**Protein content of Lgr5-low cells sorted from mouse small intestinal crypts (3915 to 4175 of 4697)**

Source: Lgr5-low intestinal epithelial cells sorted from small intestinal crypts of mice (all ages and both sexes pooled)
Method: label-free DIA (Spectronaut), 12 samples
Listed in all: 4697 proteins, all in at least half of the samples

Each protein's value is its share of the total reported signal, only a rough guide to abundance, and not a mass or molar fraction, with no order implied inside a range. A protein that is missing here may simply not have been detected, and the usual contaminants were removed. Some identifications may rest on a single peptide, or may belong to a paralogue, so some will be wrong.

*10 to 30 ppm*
Aatf, Protein AATF
Abcb6, ATP-binding cassette sub-family B member 6
Abcg8, ATP-binding cassette sub-family G member 8
Abhd16a, Phosphatidylserine lipase ABHD16A
Acap2, Arf-GAP with coiled-coil, ANK repeat and PH domain-containing protein 2
Acp2, Lysosomal acid phosphatase
Acp3, Prostatic acid phosphatase
Adam24, Disintegrin and metalloproteinase domain-containing protein 24
Adat3, Probable inactive tRNA-specific adenosine deaminase-like protein 3
Adck5, Uncharacterized aarF domain-containing protein kinase 5
Ago2, Protein argonaute-2
Agpat3, 1-acyl-sn-glycerol-3-phosphate acyltransferase gamma
Anapc1, Anaphase-promoting complex subunit 1
Ank3, Ankyrin-3
Ankrd13a, Ankyrin repeat domain-containing protein 13A
Ap4s1, AP-4 complex subunit sigma-1
Appl2, DCC-interacting protein 13-beta
Aqp4, Aquaporin-4
Arhgef10l, Rho guanine nucleotide exchange factor 10-like protein
Armc6, Armadillo repeat-containing protein 6
Asb6, Ankyrin repeat and SOCS box protein 6
Atpaf1, ATP synthase mitochondrial F1 complex assembly factor 1
Aven, Cell death regulator Aven
Bcl7a, B-cell CLL/lymphoma 7 protein family member A
Bola3, BolA-like protein 3
Bpgm, Bisphosphoglycerate mutase
Brd4, Bromodomain-containing protein 4
C2cd2l, Phospholipid transfer protein C2CD2L
Ca2, Carbonic anhydrase 2
Ca9, Carbonic anhydrase 9
Cbfb, Core-binding factor subunit beta
Ccdc93, Coiled-coil domain-containing protein 93
Ccnl2, Cyclin-L2
Ccny, Cyclin-Y
Cd82, CD82 antigen
Cdca3, Cell division cycle-associated protein 3
Cdca8, Borealin
Cdk4, Cyclin-dependent kinase 4
Cds2, Phosphatidate cytidylyltransferase 2
Cebpg, CCAAT/enhancer-binding protein gamma
Chmp4c, Charged multivesicular body protein 4c
Ciao1, Probable cytosolic iron-sulfur protein assembly protein CIAO1
Cnot10, CCR4-NOT transcription complex subunit 10
Cog4, Conserved oligomeric Golgi complex subunit 4
Crls1, Cardiolipin synthase (CMP-forming)
Cttnbp2nl, CTTNBP2 N-terminal-like protein
Cux1, Protein CASP
Cwf19l1, CWF19-like protein 1
Dda1, DET1- and DDB1-associated protein 1
Ddx20, Probable ATP-dependent RNA helicase DDX20
Dennd2d, DENN domain-containing protein 2D
Dhcr24, Delta(24)-sterol reductase
Dhx30, ATP-dependent RNA helicase DHX30
Dhx36, ATP-dependent DNA/RNA helicase DHX36
Dis3l2, DIS3-like exonuclease 2
Dnph1, 5-hydroxymethyl-dUMP N-hydrolase
Dolpp1, Dolichyldiphosphatase 1
Dph2, 2-(3-amino-3-carboxypropyl)histidine synthase subunit 2
Drap1, Dr1-associated corepressor
Dyrk1a, Dual specificity tyrosine-phosphorylation-regulated kinase 1A
Ears2, Nondiscriminating glutamyl-tRNA synthetase EARS2, mitochondrial
Eed, Polycomb protein EED
Eif2d, Eukaryotic translation initiation factor 2D
Eif4ebp2, Eukaryotic translation initiation factor 4E-binding protein 2
Elf3, ETS-related transcription factor Elf-3
Enpp3, Ectonucleotide pyrophosphatase/phosphodiesterase family member 3
Epb41l4b, Band 4.1-like protein 4B
Epm2aip1, EPM2A-interacting protein 1
Ercc6l, DNA excision repair protein ERCC-6-like
Fdft1, Squalene synthase
Foxp1, Forkhead box protein P1
Fto, Alpha-ketoglutarate-dependent dioxygenase FTO
Fundc1, FUN14 domain-containing protein 1
Fyttd1, UAP56-interacting factor
Galnt2, Polypeptide N-acetylgalactosaminyltransferase 2
Galnt6, Polypeptide N-acetylgalactosaminyltransferase 6
Gemin6, Gem-associated protein 6
Gimd1, GTPase IMAP family member GIMD1
Gnl2, Nucleolar GTP-binding protein 2
Golga1, Golgin subfamily A member 1
Gpr107, Protein GPR107
Grcc10, Protein C10
Gse1, Genetic suppressor element 1
Gtpbp10, GTP-binding protein 10
Hdac6, Protein deacetylase HDAC6
Heatr3, HEAT repeat-containing protein 3
Herpud1, Homocysteine-responsive endoplasmic reticulum-resident ubiquitin-like domain member 1 protein
Hikeshi, Protein Hikeshi
Hint3, Adenosine 5'-monophosphoramidase HINT3
Hk1, Hexokinase-1
Hmgn2, Non-histone chromosomal protein HMG-17
Hmmr, Hyaluronan mediated motility receptor
Hsbp1, Heat shock factor-binding protein 1
Hsd3b3, 3 beta-hydroxysteroid dehydrogenase/Delta 5-->4-isomerase type 3
Igkv12-41, Immunoglobulin kappa chain variable 12-41
Ilk, Scaffold protein ILK
Ints12, Integrator complex subunit 12
IntS13, Integrator complex subunit 13
Ints14, Integrator complex subunit 14
Ints4, Integrator complex subunit 4
Ireb2, Iron-responsive element-binding protein 2
Itch, E3 ubiquitin-protein ligase Itchy
Itga1, Integrin alpha-1
Jtb, Protein JTB
Kdm2a, Lysine-specific demethylase 2A
Kdm3b, Lysine-specific demethylase 3B
Klc1, Kinesin light chain 1
Kpna4, Importin subunit alpha-3
Lamtor2, Ragulator complex protein LAMTOR2
Lemd3, Inner nuclear membrane protein Man1
Ltn1, E3 ubiquitin-protein ligase listerin
Lztfl1, Leucine zipper transcription factor-like protein 1
Maea, E3 ubiquitin-protein transferase MAEA
Man1a2, Mannosyl-oligosaccharide 1,2-alpha-mannosidase IB
Man1b1, Endoplasmic reticulum mannosyl-oligosaccharide 1,2-alpha-mannosidase
Map1s, Microtubule-associated protein 1S
Map2k3, Dual specificity mitogen-activated protein kinase kinase 3
Mapk8, Mitogen-activated protein kinase 8
Mapkap1, Target of rapamycin complex 2 subunit MAPKAP1
Me1, NADP-dependent malic enzyme
Med4, Mediator of RNA polymerase II transcription subunit 4
Mff, Mitochondrial fission factor
Mms19, MMS19 nucleotide excision repair protein homolog
Mrpl33, Large ribosomal subunit protein bL33m
Mtmr12, Myotubularin-related protein 12
Mto1, 5-taurinomethyluridine-[tRNA] synthase subunit MTO1, mitochondrial
Mtus1, Microtubule-associated tumor suppressor 1 homolog
Myorg, Myogenesis-regulating glycosidase
Nabp2, SOSS complex subunit B1
Naip2, Baculoviral IAP repeat-containing protein 1b
Ncor1, Nuclear receptor corepressor 1
Ndufaf5, Arginine-hydroxylase NDUFAF5, mitochondrial
Nfya, Nuclear transcription factor Y subunit alpha
Nhlrc2, NHL repeat-containing protein 2
Nmnat1, Nicotinamide/nicotinic acid mononucleotide adenylyltransferase 1
Noc2l, Nucleolar complex protein 2 homolog
Nol6, Nucleolar protein 6
Nsd3, Histone-lysine N-methyltransferase NSD3
Nsmce2, E3 SUMO-protein ligase NSE2
Nucks1, Nuclear ubiquitous casein and cyclin-dependent kinase substrate 1
Nup37, Nucleoporin Nup37
Nup58, Nucleoporin p58/p45
Nusap1, Nucleolar and spindle-associated protein 1
Oga, Protein O-GlcNAcase
Ogfr, Opioid growth factor receptor
Osbpl6, Oxysterol-binding protein-related protein 6
Otud4, OTU domain-containing protein 4
Oxr1, Oxidation resistance protein 1
P01636, Ig kappa chain V-V region MOPC 149
P18528, Ig heavy chain V region 6.96
Pals1, Protein PALS1
Parg, Poly(ADP-ribose) glycohydrolase
Parp2, Poly [ADP-ribose] polymerase 2
Patj, InaD-like protein
Pclaf, PCNA-associated factor
Pclo, Protein piccolo
Pdss2, All trans-polyprenyl-diphosphate synthase PDSS2
Pex11g, Peroxisomal membrane protein 11C
Pex3, Peroxisomal biogenesis factor 3
Pex39, Peroxisomal biogenesis factor 39
Pi4k2a, Phosphatidylinositol 4-kinase type 2-alpha
Pkd1l1, Polycystin-1-like protein 1
Plpp2, Phospholipid phosphatase 2
Pno1, RNA-binding protein PNO1
Pofut1, GDP-fucose protein O-fucosyltransferase 1
Pola2, DNA polymerase alpha subunit B
Polb, DNA polymerase beta
Polr3f, DNA-directed RNA polymerase III subunit RPC6
Ppil4, Peptidyl-prolyl cis-trans isomerase-like 4
Ppm1b, Protein phosphatase 1B
Ppp1r21, Protein phosphatase 1 regulatory subunit 21
Prmt3, Protein arginine N-methyltransferase 3
Prom1, Prominin-1
Prorsd1, Prolyl-tRNA synthetase associated domain-containing protein 1
Prpf38a, Pre-mRNA-splicing factor 38A
Prune1, Exopolyphosphatase PRUNE1
Psmd10, 26S proteasome non-ATPase regulatory subunit 10
Ptk2, Focal adhesion kinase 1
Pwp1, Periodic tryptophan protein 1 homolog
Pwp2, Periodic tryptophan protein 2 homolog
Pycr1, Pyrroline-5-carboxylate reductase 1, mitochondrial
Q5EBG8, Uncharacterized protein C1orf50 homolog
Q9D7E4, UPF0449 protein C19orf25 homolog
Qsox2, Sulfhydryl oxidase 2
Rab3c, Ras-related protein Rab-3C
Rab3gap2, Rab3 GTPase-activating protein non-catalytic subunit
Rab43, Ras-related protein Rab-43
Rabep2, Rab GTPase-binding effector protein 2
Rabggta, Geranylgeranyl transferase type-2 subunit alpha
Rap2c, Ras-related protein Rap-2c
Rbm33, RNA-binding protein 33
Rbm42, RNA-binding protein 42
Rbm45, RNA-binding protein 45
Rbm7, RNA-binding protein 7
Rcl1, RNA 3'-terminal phosphate cyclase-like protein
Relch, RAB11-binding protein RELCH
Rif1, Telomere-associated protein RIF1
Rmdn1, Regulator of microtubule dynamics protein 1
Rnf7, RING-box protein 2
Rpl7l1, Large ribosomal subunit protein uL30-like 1
Rrm2, Ribonucleoside-diphosphate reductase subunit M2
Rtf2, Replication termination factor 2
Scoc, Short coiled-coil protein
Sdcbp2, Syntenin-2
Sdhaf2, Succinate dehydrogenase assembly factor 2, mitochondrial
Sdhaf4, Succinate dehydrogenase assembly factor 4, mitochondrial
Selenos, Selenoprotein S
Sfr1, Swi5-dependent recombination DNA repair protein 1 homolog
Sh2d6, SH2 domain-containing protein 6
Sirt5, NAD-dependent protein deacylase sirtuin-5, mitochondrial
Slc25a51, Mitochondrial nicotinamide adenine dinucleotide transporter SLC25A51
Slc31a1, High affinity copper uptake protein 1
Slc7a6os, Probable RNA polymerase II nuclear localization protein SLC7A6OS
Smad4, Mothers against decapentaplegic homolog 4
Smap, Small acidic protein
Smoc2, SPARC-related modular calcium-binding protein 2
Sorl1, Sortilin-related receptor
Srbd1, S1 RNA-binding domain-containing protein 1
Ssh3, Protein phosphatase Slingshot homolog 3
Ssna1, Microtubule nucleation factor SSNA1
St3gal6, Type 2 lactosamine alpha-2,3-sialyltransferase
Stk38l, Serine/threonine-protein kinase 38-like
Stn1, CST complex subunit STN1
Suv39h1, Histone-lysine N-methyltransferase SUV39H1
Suz12, Polycomb protein Suz12
Syk, Tyrosine-protein kinase SYK
Tbl1xr1, F-box-like/WD repeat-containing protein TBL1XR1
Tdrd3, Tudor domain-containing protein 3
Terf2, Telomeric repeat-binding factor 2
Thap4, Peroxynitrite isomerase THAP4
Them4, Acyl-coenzyme A thioesterase THEM4
Thoc5, THO complex subunit 5 homolog
Thoc7, THO complex subunit 7 homolog
Tifa, TRAF-interacting protein with FHA domain-containing protein A
Tmem260, Protein O-mannosyl-transferase TMEM260
Tom1, Target of Myb1 membrane trafficking protein
Tp53bp1, TP53-binding protein 1
Triap1, TP53-regulated inhibitor of apoptosis 1
Trim14, Tripartite motif-containing protein 14
Trim65, E3 ubiquitin-protein ligase TRIM65
Trmu, Mitochondrial tRNA-specific 2-thiouridylase 1
Trp53i11, Tumor protein p53-inducible protein 11
Ttc27, Tetratricopeptide repeat protein 27
Ugt1a6, UDP-glucuronosyltransferase 1A6
Unc119b, Protein unc-119 homolog B
Uqcc5, Ubiquinol-cytochrome c reductase complex assembly factor 5
Uri1, Unconventional prefoldin RPB5 interactor
Usf1/Usf2, Upstream stimulatory factor 1
Utp20, Small subunit processome component 20 homolog
Utp3, Something about silencing protein 10
Utp6, U3 small nucleolar RNA-associated protein 6 homolog
Vps28, Vacuolar protein sorting-associated protein 28 homolog
Vps33b, Vacuolar protein sorting-associated protein 33B
Wnk2, Serine/threonine-protein kinase WNK2
Wwp2, NEDD4-like E3 ubiquitin-protein ligase WWP2
Yap1, Transcriptional coactivator YAP1
Yif1a, Protein YIF1A
Ylpm1, YLP motif-containing protein 1
Zc3h4, Zinc finger CCCH domain-containing protein 4
Zfr, Zinc finger RNA-binding protein
Zranb2, Zinc finger Ran-binding domain-containing protein 2